Title: Phenylbutyric acid

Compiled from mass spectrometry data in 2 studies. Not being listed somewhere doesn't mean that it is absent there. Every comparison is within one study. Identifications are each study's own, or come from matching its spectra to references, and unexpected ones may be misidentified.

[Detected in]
extensor digitorum longus muscle (Mus musculus) | 1 study
soleus muscle (Mus musculus) | 1 study
urine (Rattus norvegicus) | 1 study